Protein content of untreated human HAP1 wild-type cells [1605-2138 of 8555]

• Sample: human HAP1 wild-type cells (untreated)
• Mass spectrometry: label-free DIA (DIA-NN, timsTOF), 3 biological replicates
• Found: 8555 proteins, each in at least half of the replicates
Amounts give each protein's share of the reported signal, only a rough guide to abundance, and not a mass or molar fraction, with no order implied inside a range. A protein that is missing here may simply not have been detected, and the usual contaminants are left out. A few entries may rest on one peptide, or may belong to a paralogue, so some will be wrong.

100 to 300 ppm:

| gene name | description |
| --- | --- |
| ABCB10 | ATP-binding cassette sub-family B member 10, mitochondrial |
| ABCD3 | ATP-binding cassette sub-family D member 3 |
| ABCF3 | ATP-binding cassette sub-family F member 3 |
| ACAD9 | Complex I assembly factor ACAD9, mitochondrial |
| ADI1 | Acireductone dioxygenase |
| AGK | Acylglycerol kinase, mitochondrial |
| AGPS | Alkyldihydroxyacetonephosphate synthase, peroxisomal |
| AHCTF1 | Protein ELYS |
| AHCYL1 | S-adenosylhomocysteine hydrolase-like protein 1 |
| AK6 | Adenylate kinase isoenzyme 6 |
| ALDH3A2 | Aldehyde dehydrogenase family 3 member A2 |
| ALDH6A1 | Methylmalonate-semialdehyde/malonate-semialdehyde dehydrogenase [acylating], mitochondrial |
| ALDOC | Fructose-bisphosphate aldolase C |
| ALKBH5 | RNA demethylase ALKBH5 |
| ANO6 | Anoctamin-6 |
| ANXA11 | Annexin A11 |
| AP3M1 | AP-3 complex subunit mu-1 |
| APIP | Methylthioribulose-1-phosphate dehydratase |
| APOO | MICOS complex subunit MIC26 |
| AQR | RNA helicase aquarius |
| ARF6 | ADP-ribosylation factor 6 |
| ARFGAP2 | ADP-ribosylation factor GTPase-activating protein 2 |
| ARHGEF1 | Rho guanine nucleotide exchange factor 1 |
| ARMT1 | Damage-control phosphatase ARMT1 |
| ARPC5 | Actin-related protein 2/3 complex subunit 5 |
| ASF1B | Histone chaperone ASF1B |
| ATOX1 | Copper transport protein ATOX1 |
| ATP1B1 | Sodium/potassium-transporting ATPase subunit beta-1 |
| ATP6V1H | V-type proton ATPase subunit H |
| ATPAF1 | ATP synthase mitochondrial F1 complex assembly factor 1 |
| ATRX | Transcriptional regulator ATRX |
| BAX | Apoptosis regulator BAX |
| BAZ1A | Bromodomain adjacent to zinc finger domain protein 1A |
| BCAM | Basal cell adhesion molecule |
| BUD23 | 18S rRNA (guanine-N(7))-methyltransferase |
| CALD1 | Caldesmon |
| CAMK2D | Calcium/calmodulin-dependent protein kinase type II subunit delta |
| CAST | Calpastatin |
| CBX1 | Chromobox protein homolog 1 |
| CCND2 | G1/S-specific cyclin-D2 |
| CD47 | Leukocyte surface antigen CD47 |
| CD63 | CD63 antigen |
| CDCA8 | Borealin |
| CDK11B | Cyclin-dependent kinase 11B |
| CDK2 | Cyclin-dependent kinase 2 |
| CDK4 | Cyclin-dependent kinase 4 |
| CERS2 | Ceramide synthase 2 |
| CFDP1 | Craniofacial development protein 1 |
| CGGBP1 | CGG triplet repeat-binding protein 1 |
| CHAF1B | Chromatin assembly factor 1 subunit B |
| CHMP1A | Charged multivesicular body protein 1a |
| CHPT1 | Cholinephosphotransferase 1 |
| CISD1 | CDGSH iron-sulfur domain-containing protein 1 |
| CKMT1A | Creatine kinase U-type, mitochondrial |
| CNIH4 | Protein cornichon homolog 4 |
| COQ5 | 2-methoxy-6-polyprenyl-1,4-benzoquinol methylase, mitochondrial |
| COX6C | Cytochrome c oxidase subunit 6C |
| CPD | Carboxypeptidase D |
| CPSF1 | Cleavage and polyadenylation specificity factor subunit 1 |
| CPSF2 | Cleavage and polyadenylation specificity factor subunit 2 |
| CRK | Adapter molecule crk |
| CRYZ | Quinone oxidoreductase |
| CSTF1 | Cleavage stimulation factor subunit 1 |
| CTBP2 | C-terminal-binding protein 2 |
| CTNND1 | Catenin delta-1 |
| CUL3 | Cullin-3 |
| CUSTOS | Protein CUSTOS |
| CWF19L1 | CWF19-like protein 1 |
| CYB5B | Cytochrome b5 type B |
| DCAF13 | DDB1- and CUL4-associated factor 13 |
| DCK | Deoxycytidine kinase |
| DCUN1D5 | DCN1-like protein 5 |
| DDX20 | Probable ATP-dependent RNA helicase DDX20 |
| DDX41 | Probable ATP-dependent RNA helicase DDX41 |
| DDX49 | Probable ATP-dependent RNA helicase DDX49 |
| DDX54 | ATP-dependent RNA helicase DDX54 |
| DHX16 | Pre-mRNA-splicing factor ATP-dependent RNA helicase DHX16 |
| DIMT1 | Dimethyladenosine transferase |
| DLG1 | Disks large homolog 1 |
| DNAJB11 | DnaJ homolog subfamily B member 11 |
| DNM3 | Dynamin-3 |
| DNTTIP2 | Deoxynucleotidyltransferase terminal-interacting protein 2 |
| DPY30 | Protein dpy-30 homolog |
| DSG2 | Desmoglein-2 |
| DTD1 | D-aminoacyl-tRNA deacylase 1 |
| DYNC1LI2 | Cytoplasmic dynein 1 light intermediate chain 2 |
| EDC3 | Enhancer of mRNA-decapping protein 3 |
| EFHD2 | EF-hand domain-containing protein D2 |
| EI24 | Etoposide-induced protein 2.4 homolog |
| EIF2D | Eukaryotic translation initiation factor 2D |
| EIF4G3 | Eukaryotic translation initiation factor 4 gamma 3 |
| EMC2 | ER membrane protein complex subunit 2 |
| EMC3 | ER membrane protein complex subunit 3 |
| EMC6 | ER membrane protein complex subunit 6 |
| EML6 | Echinoderm microtubule-associated protein-like 6 |
| ENSA | Alpha-endosulfine |
| ENY2 | Transcription and mRNA export factor ENY2 |
| EPB41L3 | Band 4.1-like protein 3 |
| EPS15L1 | Epidermal growth factor receptor substrate 15-like 1 |
| EPS8 | Epidermal growth factor receptor kinase substrate 8 |
| ERGIC1 | Endoplasmic reticulum-Golgi intermediate compartment protein 1 |
| ERLIN2 | Erlin-2 |
| EXOSC6 | Exosome complex component MTR3 |
| EXOSC8 | Exosome complex component RRP43 |
| EXOSC9 | Exosome complex component RRP45 |
| FAF1 | FAS-associated factor 1 |
| FAM162A | Protein FAM162A |
| FAM50A | Protein FAM50A |
| FDXR | NADPH:adrenodoxin oxidoreductase, mitochondrial |
| FERMT2 | Fermitin family homolog 2 |
| FKBP5 | Peptidyl-prolyl cis-trans isomerase FKBP5 |
| FLII | Protein flightless-1 homolog |
| FNTB | Protein farnesyltransferase subunit beta |
| FTSJ3 | pre-rRNA 2'-O-ribose RNA methyltransferase FTSJ3 |
| GABARAPL2 | Gamma-aminobutyric acid receptor-associated protein-like 2 |
| GAPVD1 | GTPase-activating protein and VPS9 domain-containing protein 1 |
| GATAD2A | Transcriptional repressor p66-alpha |
| GATD3 | Glutamine amidotransferase-like class 1 domain-containing protein 3, mitochondrial |
| GBF1 | Golgi-specific brefeldin A-resistance guanine nucleotide exchange factor 1 |
| GEMIN2 | Gem-associated protein 2 |
| GET4 | Golgi to ER traffic protein 4 homolog |
| GFUS | GDP-L-fucose synthase |
| GINS2 | DNA replication complex GINS protein PSF2 |
| GINS4 | DNA replication complex GINS protein SLD5 |
| GLRX5 | Glutaredoxin-related protein 5, mitochondrial |
| GMFB | Glia maturation factor beta |
| GNA13 | Guanine nucleotide-binding protein subunit alpha-13 |
| GNB4 | Guanine nucleotide-binding protein subunit beta-4 |
| GNL2 | Nucleolar GTP-binding protein 2 |
| GNS | N-acetylglucosamine-6-sulfatase |
| GOLIM4 | Golgi integral membrane protein 4 |
| GORASP2 | Golgi reassembly-stacking protein 2 |
| GPD1L | Glycerol-3-phosphate dehydrogenase 1-like protein |
| GPKOW | G-patch domain and KOW motifs-containing protein |
| GPX4 | Phospholipid hydroperoxide glutathione peroxidase GPX4 |
| GTPBP1 | GTP-binding protein 1 |
| GTSF1 | Gametocyte-specific factor 1 |
| HAX1 | HCLS1-associated protein X-1 |
| HEATR1 | HEAT repeat-containing protein 1 |
| HEBP1 | Heme-binding protein 1 |
| HELLS | Lymphoid-specific helicase |
| HEXA | Beta-hexosaminidase subunit alpha |
| HGS | Hepatocyte growth factor-regulated tyrosine kinase substrate |
| HIBCH | 3-hydroxyisobutyryl-CoA hydrolase, mitochondrial |
| HIGD1A | HIG1 domain family member 1A, mitochondrial |
| HLA-A | HLA class I histocompatibility antigen, A alpha chain |
| HLTF | Helicase-like transcription factor |
| HMGA2 | High mobility group protein HMGI-C |
| HPF1 | Histone PARylation factor 1 |
| HSDL2 | Hydroxysteroid dehydrogenase-like protein 2 |
| HSPBP1 | Hsp70-binding protein 1 |
| IARS2 | Isoleucine--tRNA ligase, mitochondrial |
| IDI1 | Isopentenyl-diphosphate Delta-isomerase 1 |
| IFT27 | Intraflagellar transport protein 27 homolog |
| IGBP1 | Immunoglobulin-binding protein 1 |
| IK | Protein Red |
| ILKAP | Integrin-linked kinase-associated serine/threonine phosphatase 2C |
| IMP3 | U3 small nucleolar ribonucleoprotein protein IMP3 |
| IMP4 | U3 small nucleolar ribonucleoprotein protein IMP4 |
| IPO11 | Importin-11 |
| IWS1 | Protein IWS1 homolog |
| JUP | Junction plakoglobin |
| KCTD15 | BTB/POZ domain-containing protein KCTD15 |
| KDM1A | Lysine-specific histone demethylase 1A |
| KIF2A | Kinesin-like protein KIF2A |
| KIF4A | Chromosome-associated kinesin KIF4A |
| LAMTOR1 | Ragulator complex protein LAMTOR1 |
| LARP4 | La-related protein 4 |
| LARP4B | La-related protein 4B |
| LGALS3BP | Galectin-3-binding protein |
| LRRFIP1 | Leucine-rich repeat flightless-interacting protein 1 |
| MAP2K2 | Dual specificity mitogen-activated protein kinase kinase 2 |
| MAP4K4 | Mitogen-activated protein kinase kinase kinase kinase 4 |
| MARK2 | Serine/threonine-protein kinase MARK2 |
| MBLAC2 | Acyl-coenzyme A thioesterase MBLAC2 |
| MDN1 | Midasin |
| MED23 | Mediator of RNA polymerase II transcription subunit 23 |
| MEPCE | 7SK snRNA methylphosphate capping enzyme |
| MESD | LRP chaperone MESD |
| MMUT | Methylmalonyl-CoA mutase, mitochondrial |
| MOB4 | MOB-like protein phocein |
| MPG | DNA-3-methyladenine glycosylase |
| MRE11 | Double-strand break repair protein MRE11 |
| MRI1 | Methylthioribose-1-phosphate isomerase |
| MRPL17 | Large ribosomal subunit protein bL17m |
| MRPL24 | Large ribosomal subunit protein uL24m |
| MRPL39 | Large ribosomal subunit protein mL39 |
| MRPL41 | Large ribosomal subunit protein mL41 |
| MRPL53 | Large ribosomal subunit protein mL53 |
| MRPS16 | Small ribosomal subunit protein bS16m |
| MRPS18A | Large ribosomal subunit protein mL66 |
| MRPS23 | Small ribosomal subunit protein mS23 |
| MRPS27 | Small ribosomal subunit protein mS27 |
| MRPS7 | Small ribosomal subunit protein uS7m |
| MSI1 | RNA-binding protein Musashi homolog 1 |
| MT-ATP8 | ATP synthase F(0) complex subunit 8 |
| MTPN | Myotrophin |
| MYCBP | c-Myc-binding protein |
| MYDGF | Myeloid-derived growth factor |
| MYO1B | Unconventional myosin-Ib |
| NADK2 | NAD kinase 2, mitochondrial |
| NCBP1 | Nuclear cap-binding protein subunit 1 |
| NCOA5 | Nuclear receptor coactivator 5 |
| NDUFA10 | NADH dehydrogenase [ubiquinone] 1 alpha subcomplex subunit 10, mitochondrial |
| NDUFA2 | NADH dehydrogenase [ubiquinone] 1 alpha subcomplex subunit 2 |
| NDUFA5 | NADH dehydrogenase [ubiquinone] 1 alpha subcomplex subunit 5 |
| NDUFB11 | NADH dehydrogenase [ubiquinone] 1 beta subcomplex subunit 11, mitochondrial |
| NDUFB3 | NADH dehydrogenase [ubiquinone] 1 beta subcomplex subunit 3 |
| NEDD8 | Ubiquitin-like protein NEDD8 |
| NES | Nestin |
| NIF3L1 | NIF3-like protein 1 |
| NIFK | MKI67 FHA domain-interacting nucleolar phosphoprotein |
| NIPSNAP1 | Protein NipSnap homolog 1 |
| NKRF | NF-kappa-B-repressing factor |
| NMT1 | Glycylpeptide N-tetradecanoyltransferase 1 |
| NOL11 | Nucleolar protein 11 |
| NOP14 | Nucleolar protein 14 |
| NOP16 | Nucleolar protein 16 |
| NPC2 | NPC intracellular cholesterol transporter 2 |
| NT5C | 5'(3')-deoxyribonucleotidase, cytosolic type |
| NUDT1 | Oxidized purine nucleoside triphosphate hydrolase |
| NUP153 | Nuclear pore complex protein Nup153 |
| NUP188 | Nucleoporin NUP188 |
| NUSAP1 | Nucleolar and spindle-associated protein 1 |
| OCC1 | Overexpressed in colon carcinoma 1 protein |
| OGA | Protein O-GlcNAcase |
| OSBP | Oxysterol-binding protein 1 |
| OSBPL9 | Oxysterol-binding protein-related protein 9 |
| PAAF1 | Proteasomal ATPase-associated factor 1 |
| PACSIN2 | Protein kinase C and casein kinase substrate in neurons protein 2 |
| PALS2 | Protein PALS2 |
| PATZ1 | POZ-, AT hook-, and zinc finger-containing protein 1 |
| PBDC1 | Protein PBDC1 |
| PCK2 | Phosphoenolpyruvate carboxykinase [GTP], mitochondrial |
| PCYOX1 | Prenylcysteine oxidase 1 |
| PDCD6 | Programmed cell death protein 6 |
| PDCL3 | Phosducin-like protein 3 |
| PDE12 | 2',5'-phosphodiesterase 12 |
| PDHX | Pyruvate dehydrogenase protein X component, mitochondrial |
| PELO | Protein pelota homolog |
| PEPD | Xaa-Pro dipeptidase |
| PGP | Glycerol-3-phosphate phosphatase |
| PHACTR4 | Phosphatase and actin regulator 4 |
| PLA2G4A | Cytosolic phospholipase A2 |
| PLBD2 | Putative phospholipase B-like 2 |
| PLIN3 | Perilipin-3 |
| PLK4 | Serine/threonine-protein kinase PLK4 |
| PLOD3 | Multifunctional procollagen lysine hydroxylase and glycosyltransferase LH3 |
| PLPBP | Pyridoxal phosphate homeostasis protein |
| PLRG1 | Pleiotropic regulator 1 |
| PMM2 | Phosphomannomutase 2 |
| POFUT1 | GDP-fucose protein O-fucosyltransferase 1 |
| POLA2 | DNA polymerase alpha subunit B |
| POLR1A | DNA-directed RNA polymerase I subunit RPA1 |
| POU5F1 | POU domain, class 5, transcription factor 1 |
| PPP1CC | Serine/threonine-protein phosphatase PP1-gamma catalytic subunit |
| PPP1R12A | Protein phosphatase 1 regulatory subunit 12A |
| PPP4C | Serine/threonine-protein phosphatase 4 catalytic subunit |
| PPP4R3A | Serine/threonine-protein phosphatase 4 regulatory subunit 3A |
| PREB | Guanine nucleotide-exchange factor SEC12 |
| PRKRA | Interferon-inducible double-stranded RNA-dependent protein kinase activator A |
| PRPF31 | U4/U6 small nuclear ribonucleoprotein Prp31 |
| PRRC1 | Protein PRRC1 |
| PSMD9 | 26S proteasome non-ATPase regulatory subunit 9 |
| PTBP3 | Polypyrimidine tract-binding protein 3 |
| PTPN11 | Tyrosine-protein phosphatase non-receptor type 11 |
| PTRH2 | Peptidyl-tRNA hydrolase 2, mitochondrial |
| PUM1 | Pumilio homolog 1 |
| PURA | Transcriptional activator protein Pur-alpha |
| PUS7 | Pseudouridylate synthase 7 homolog |
| PWP1 | Periodic tryptophan protein 1 homolog |
| PYGB | Glycogen phosphorylase, brain form |
| QRICH1 | Transcriptional regulator QRICH1 |
| QTRT1 | Queuine tRNA-ribosyltransferase catalytic subunit 1 |
| RAB13 | Ras-related protein Rab-13 |
| RAB8B | Ras-related protein Rab-8B |
| RABL6 | Rab-like protein 6 |
| RAPH1 | Ras-associated and pleckstrin homology domains-containing protein 1 |
| RB1 | Retinoblastoma-associated protein |
| RBM26 | RNA-binding protein 26 |
| RBM28 | RNA-binding protein 28 |
| RCL1 | RNA 3'-terminal phosphate cyclase-like protein |
| RDH11 | Retinol dehydrogenase 11 |
| RECQL | ATP-dependent DNA helicase Q1 |
| RFC3 | Replication factor C subunit 3 |
| RFT1 | Man(5)GlcNAc(2)-PP-dolichol translocation protein RFT1 |
| RIC8A | Chaperone Ric-8A |
| RING1 | E3 ubiquitin-protein ligase RING1 |
| RNASEH2A | Ribonuclease H2 subunit A |
| RNF40 | E3 ubiquitin-protein ligase BRE1B |
| RPP25L | Ribonuclease P protein subunit p25-like protein |
| RRAGC | Ras-related GTP-binding protein C |
| RRP1 | Ribosomal RNA processing protein 1 homolog A |
| RTF1 | RNA polymerase-associated protein RTF1 homolog |
| RTL8C | Retrotransposon Gag-like protein 8C |
| S100A6 | Protein S100-A6 |
| SAMM50 | Sorting and assembly machinery component 50 homolog |
| SAPCD2 | Suppressor APC domain-containing protein 2 |
| SART1 | U4/U6.U5 tri-snRNP-associated protein 1 |
| SCAMP2 | Secretory carrier-associated membrane protein 2 |
| SCO1 | Protein SCO1 homolog, mitochondrial |
| SCP2 | Sterol carrier protein 2 |
| SDCBP | Syntenin-1 |
| SDF2L1 | Stromal cell-derived factor 2-like protein 1 |
| SEC22B | Vesicle-trafficking protein SEC22b |
| SEC23IP | SEC23-interacting protein |
| SEH1L | Nucleoporin SEH1 |
| SEPTIN8 | Septin-8 |
| SIN3A | Paired amphipathic helix protein Sin3a |
| SLC16A1 | Monocarboxylate transporter 1 |
| SLC25A10 | Mitochondrial dicarboxylate carrier |
| SLC29A1 | Equilibrative nucleoside transporter 1 |
| SLC38A5 | Sodium-coupled neutral amino acid transporter 5 |
| SMARCA1 | SWI/SNF-related matrix-associated actin-dependent regulator of chromatin subfamily A member 1 |
| SMARCB1 | SWI/SNF-related matrix-associated actin-dependent regulator of chromatin subfamily B member 1 |
| SNRPC | U1 small nuclear ribonucleoprotein C |
| SNX1 | Sorting nexin-1 |
| SNX12 | Sorting nexin-12 |
| SNX17 | Sorting nexin-17 |
| SOAT1 | Sterol O-acyltransferase 1 |
| SPCS1 | Signal peptidase complex subunit 1 |
| SQSTM1 | Sequestosome-1 |
| SRP54 | Signal recognition particle subunit SRP54 |
| SRPRA | Signal recognition particle receptor subunit alpha |
| SRPRB | Signal recognition particle receptor subunit beta |
| SRSF10 | Serine/arginine-rich splicing factor 10 |
| STAG2 | Cohesin subunit SA-2 |
| STOM | Stomatin |
| SUCLA2 | Succinate--CoA ligase [ADP-forming] subunit beta, mitochondrial |
| SUPT6H | Transcription elongation factor SPT6 |
| TBRG4 | FAST kinase domain-containing protein 4 |
| TCAF1 | TRPM8 channel-associated factor 1 |
| THOC2 | THO complex subunit 2 |
| THOC3 | THO complex subunit 3 |
| THOP1 | Thimet oligopeptidase |
| THUMPD3 | tRNA (guanine(6)-N(2))-methyltransferase THUMP3 |
| TIA1 | Cytotoxic granule associated RNA binding protein TIA1 |
| TM9SF2 | Transmembrane 9 superfamily member 2 |
| TMED5 | Transmembrane emp24 domain-containing protein 5 |
| TMEM126A | Transmembrane protein 126A |
| TMEM263 | Transmembrane protein 263 |
| TMEM97 | Sigma intracellular receptor 2 |
| TMOD3 | Tropomodulin-3 |
| TMSB10 | Thymosin beta-10 |
| TOMM20 | Mitochondrial import receptor subunit TOM20 homolog |
| TOR1AIP1 | Torsin-1A-interacting protein 1 |
| TP53 | Cellular tumor antigen p53 |
| TP53BP1 | TP53-binding protein 1 |
| TPP2 | Tripeptidyl-peptidase 2 |
| TRAPPC4 | Trafficking protein particle complex subunit 4 |
| TRIP12 | E3 ubiquitin-protein ligase TRIP12 |
| TRUB1 | Pseudouridylate synthase TRUB1 |
| TSG101 | Tumor susceptibility gene 101 protein |
| TTC1 | Tetratricopeptide repeat protein 1 |
| TWF1 | Twinfilin-1 |
| TXLNA | Alpha-taxilin |
| UBA3 | NEDD8-activating enzyme E1 catalytic subunit |
| UBA5 | Ubiquitin-like modifier-activating enzyme 5 |
| UBE2D1/UBE2D4 | Ubiquitin-conjugating enzyme E2 D1 |
| UBE2G1 | Ubiquitin-conjugating enzyme E2 G1 |
| UBE2O | (E3-independent) E2 ubiquitin-conjugating enzyme |
| UBL7 | Ubiquitin-like protein 7 |
| UBTF | Nucleolar transcription factor 1 |
| UBXN1 | UBX domain-containing protein 1 |
| UBXN4 | UBX domain-containing protein 4 |
| UCKL1 | Uridine-cytidine kinase-like 1 |
| UFL1 | E3 UFM1-protein ligase 1 |
| UGGT1 | UDP-glucose:glycoprotein glucosyltransferase 1 |
| UMPS | Uridine 5'-monophosphate synthase |
| UQCRH | Cytochrome b-c1 complex subunit 6, mitochondrial |
| URM1 | Ubiquitin-related modifier 1 |
| USP10 | Ubiquitin carboxyl-terminal hydrolase 10 |
| USP39 | Ubiquitin carboxyl-terminal hydrolase 39 |
| UTP4 | U3 small nucleolar RNA-associated protein 4 homolog |
| VPS4A | Vacuolar protein sorting-associated protein 4A |
| VRK1 | Serine/threonine-protein kinase VRK1 |
| VTA1 | Vacuolar protein sorting-associated protein VTA1 homolog |
| WDPCP | WD repeat-containing and planar cell polarity effector protein fritz homolog |
| WDR33 | pre-mRNA 3' end processing protein WDR33 |
| WDR36 | WD repeat-containing protein 36 |
| WDR46 | WD repeat-containing protein 46 |
| XAB2 | Pre-mRNA-splicing factor SYF1 |
| XPNPEP1 | Xaa-Pro aminopeptidase 1 |
| XPO5 | Exportin-5 |
| YARS2 | Tyrosine--tRNA ligase, mitochondrial |
| YKT6 | Synaptobrevin homolog YKT6 |
| YLPM1 | YLP motif-containing protein 1 |
| ZCCHC8 | Zinc finger CCHC domain-containing protein 8 |
| ZFAND5 | AN1-type zinc finger protein 5 |
| ZFR | Zinc finger RNA-binding protein |
| ZNF706 | Zinc finger protein 706 |

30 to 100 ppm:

| symbol | protein name |
| --- | --- |
| AARS2 | Alanine--tRNA ligase, mitochondrial |
| ABHD14B | Putative protein-lysine deacylase ABHD14B |
| ABRACL | Costars family protein ABRACL |
| AGFG1 | Arf-GAP domain and FG repeat-containing protein 1 |
| ALDH5A1 | Succinate-semialdehyde dehydrogenase, mitochondrial |
| ANKZF1 | tRNA endonuclease ANKZF1 |
| ANLN | Anillin |
| ATAD1 | Outer mitochondrial transmembrane helix translocase |
| ATL2 | Atlastin-2 |
| ATP6AP2 | Renin receptor |
| AURKB | Aurora kinase B |
| CAB39 | Calcium-binding protein 39 |
| CCNB1 | G2/mitotic-specific cyclin-B1 |
| CDC40 | Pre-mRNA-processing factor 17 |
| CDK5RAP3 | CDK5 regulatory subunit-associated protein 3 |
| CDK7 | Cyclin-dependent kinase 7 |
| CHD1 | Chromodomain-helicase-DNA-binding protein 1 |
| CNBP | CCHC-type zinc finger nucleic acid binding protein |
| CNOT3 | CCR4-NOT transcription complex subunit 3 |
| CNPY2 | Protein canopy homolog 2 |
| COMMD4 | COMM domain-containing protein 4 |
| CORO7 | Coronin-7 |
| COTL1 | Coactosin-like protein |
| CTR9 | RNA polymerase-associated protein CTR9 homolog |
| DCTN3 | Dynactin subunit 3 |
| DDX56 | Probable ATP-dependent RNA helicase DDX56 |
| DHX36 | ATP-dependent DNA/RNA helicase DHX36 |
| DLGAP5 | Disks large-associated protein 5 |
| DPF2 | Zinc finger protein ubi-d4 |
| EHD4 | EH domain-containing protein 4 |
| EIF2B4 | Translation initiation factor eIF2B subunit delta |
| EIF2B5 | Translation initiation factor eIF2B subunit epsilon |
| ERCC6L | DNA excision repair protein ERCC-6-like |
| EXOSC1 | Exosome complex component CSL4 |
| EXOSC10 | Exosome complex component 10 |
| EXOSC3 | Exosome complex component RRP40 |
| F11R | Junctional adhesion molecule A |
| GABPA | GA-binding protein alpha chain |
| GALK2 | N-acetylgalactosamine kinase |
| GLYR1 | Cytokine-like nuclear factor N-PAC |
| GNL1 | Guanine nucleotide-binding protein-like 1 |
| GPHN | Gephyrin |
| GPX8 | Probable glutathione peroxidase 8 |
| GRK2 | Beta-adrenergic receptor kinase 1 |
| GTF3C4 | General transcription factor 3C polypeptide 4 |
| HDDC2 | 5'-deoxynucleotidase HDDC2 |
| HEBP2 | Heme-binding protein 2 |
| IGF2BP2 | Insulin-like growth factor 2 mRNA-binding protein 2 |
| ITM2A | Integral membrane protein 2A |
| KAT8 | Histone acetyltransferase KAT8 |
| KIFBP | KIF-binding protein |
| KYAT3 | Kynurenine--oxoglutarate transaminase 3 |
| LACTB2 | Endoribonuclease LACTB2 |
| LARP7 | La-related protein 7 |
| LEO1 | RNA polymerase-associated protein LEO1 |
| LRRC41 | Leucine-rich repeat-containing protein 41 |
| LYPLA2 | Acyl-protein thioesterase 2 |
| MAPK14 | Mitogen-activated protein kinase 14 |
| MED1 | Mediator of RNA polymerase II transcription subunit 1 |
| METAP1 | Methionine aminopeptidase 1 |
| METTL13 | eEF1A lysine and N-terminal methyltransferase |
| MINPP1 | Multiple inositol polyphosphate phosphatase 1 |
| MRPL15 | Large ribosomal subunit protein uL15m |
| MRPL19 | Large ribosomal subunit protein bL19m |
| MRPL54 | Large ribosomal subunit protein mL54 |
| MRPL9 | Large ribosomal subunit protein bL9m |
| MRPS2 | Small ribosomal subunit protein uS2m |
| MRPS31 | Small ribosomal subunit protein mS31 |
| MTAP | S-methyl-5'-thioadenosine phosphorylase |
| MTFP1 | Mitochondrial fission process protein 1 |
| MTX2 | Metaxin-2 |
| NCKAP1 | Nck-associated protein 1 |
| NCSTN | Nicastrin |
| NFATC2IP | NFATC2-interacting protein |
| NOL9 | Polynucleotide 5'-hydroxyl-kinase NOL9 |
| NOVA1 | RNA-binding protein Nova-1 |
| NUFIP2 | FMR1-interacting protein NUFIP2 |
| NUP58 | Nucleoporin p58/p45 |
| OSBPL8 | Oxysterol-binding protein-related protein 8 |
| PARN | Poly(A)-specific ribonuclease PARN |
| PHKA1 | Phosphorylase b kinase regulatory subunit alpha, skeletal muscle isoform |
| PKN1 | Serine/threonine-protein kinase N1 |
| PLCB3 | 1-phosphatidylinositol 4,5-bisphosphate phosphodiesterase beta-3 |
| PLOD1 | Procollagen-lysine,2-oxoglutarate 5-dioxygenase 1 |
| POLR1E | DNA-directed RNA polymerase I subunit RPA49 |
| POLR2L | DNA-directed RNA polymerases I, II, and III subunit RPABC5 |
| PPP1R10 | Serine/threonine-protein phosphatase 1 regulatory subunit 10 |
| PRIM1 | DNA primase small subunit |
| PRP4K | Serine/threonine-protein kinase PRP4 homolog |
| PRPS2 | Ribose-phosphate pyrophosphokinase 2 |
| PSMF1 | Proteasome inhibitor PI31 subunit |
| PTK2 | Focal adhesion kinase 1 |
| PTK7 | Inactive tyrosine-protein kinase 7 |
| PYCR2 | Pyrroline-5-carboxylate reductase 2 |
| RAB5B | Ras-related protein Rab-5B |
| RAB8A | Ras-related protein Rab-8A |
| RBM12B | RNA-binding protein 12B |
| RBM34 | RNA-binding protein 34 |
| RBMX2 | RNA-binding motif protein, X-linked 2 |
| RER1 | Protein RER1 |
| RNASEH2C | Ribonuclease H2 subunit C |
| RNF214 | RING finger protein 214 |
| RPS6KA3 | Ribosomal protein S6 kinase alpha-3 |
| SAMHD1 | Deoxynucleoside triphosphate triphosphohydrolase SAMHD1 |
| SAR1B | Small COPII coat GTPase SAR1B |
| SCAF8 | SR-related and CTD-associated factor 8 |
| SCFD1 | Sec1 family domain-containing protein 1 |
| SEC23B | Protein transport protein Sec23B |
| SEMA4C | Semaphorin-4C |
| SEPTIN6 | Septin-6 |
| SH3PXD2B | SH3 and PX domain-containing protein 2B |
| SLTM | SAFB-like transcription modulator |
| SMIM20 | Small integral membrane protein 20 |
| SNTB2 | Beta-2-syntrophin |
| SORT1 | Sortilin |
| SPAG9 | C-Jun-amino-terminal kinase-interacting protein 4 |
| SPG21 | Maspardin |
| SPTLC1 | Serine palmitoyltransferase 1 |
| SRC | Proto-oncogene tyrosine-protein kinase Src |
| STK39 | STE20/SPS1-related proline-alanine-rich protein kinase |
| SUPT5H | Transcription elongation factor SPT5 |
| SUZ12 | Polycomb protein SUZ12 |
| TIMM8A | Mitochondrial import inner membrane translocase subunit Tim8 A |
| TKFC | Triokinase/FMN cyclase |
| TLE3 | Transducin-like enhancer protein 3 |
| TMEM30A | Cell cycle control protein 50A |
| TNPO2 | Transportin-2 |
| TPX2 | Targeting protein for Xklp2 |
| TRIR | Telomerase RNA component interacting RNase |
| TTC28 | Tetratricopeptide repeat protein 28 |
| TXLNG | Gamma-taxilin |
| UAP1L1 | UDP-N-acetylhexosamine pyrophosphorylase-like protein 1 |
| UBE2A | Ubiquitin-conjugating enzyme E2 A |
| UBE2Q1 | Ubiquitin-conjugating enzyme E2 Q1 |
| UBE3A | Ubiquitin-protein ligase E3A |
| UBR4 | E3 ubiquitin-protein ligase UBR4 |
| UCHL3 | Ubiquitin carboxyl-terminal hydrolase isozyme L3 |
| UTP15 | U3 small nucleolar RNA-associated protein 15 homolog |
| UTP3 | Something about silencing protein 10 |
| WDR70 | WD repeat-containing protein 70 |
| WIZ | Protein Wiz |
| ZC3H11A | Zinc finger CCCH domain-containing protein 11A |
| ZNRD2 | Protein ZNRD2 |